# Pmel, Melanocyte protein PMEL in Mus musculus [Q60696]

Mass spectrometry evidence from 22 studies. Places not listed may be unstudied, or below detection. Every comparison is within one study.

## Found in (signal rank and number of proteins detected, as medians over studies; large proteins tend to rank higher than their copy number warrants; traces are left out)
cancer-associated fibroblasts: no. 72 of 5500 (1 study)
lung tumor: no. 310 of 5500 (1 study)
B16 cells: no. 820 of 5600 (1 study)
blood serum: no. 470 of 950 (2 studies, 410 to 520)
blood plasma: no. 740 of 1400 (3 studies, 540 to 1100)
B16-F10 cells: no. 2000 of 7400 (1 study)
retina: no. 2200 of 5800 (5 studies, 1400 to 3500)
pluripotent stem cells: no. 4400 of 7000 (1 study)

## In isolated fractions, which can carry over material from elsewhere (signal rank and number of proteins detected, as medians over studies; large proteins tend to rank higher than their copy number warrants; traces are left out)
B16-F1 cells, extracellular vesicles: no. 29 of 1500 (1 study)
B16-F1R2 cells, extracellular vesicles: no. 37 of 1500 (1 study)
B16-F10 cells, extracellular vesicles: no. 42 of 1400 (2 studies, 33 to 51)
B16-F10 cells, protein aggregates: no. 81 of 1400 (1 study)
Melan-A cells, extracellular vesicles: no. 110 of 830 (1 study)
Tm1 cells, culture medium: no. 120 of 940 (1 study)

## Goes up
zygotene vs leptotene spermatocytes [sorted male germ cells from mouse testis]: quantified only in Zygotene (n=3)

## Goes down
epiblast-like cells (48 h differentiation) vs naive embryonic stem cells, both wild type [epiblast-like cells differentiated for 48 h from mouse J1 embryonic stem cells vs naive mouse J1 embryonic stem cells cultured in 2i/LIF]: 10-fold (n=3)
imiquimod with vehicle gel vs vehicle gel only [back skin of adult mice]: 5.7-fold (n=6)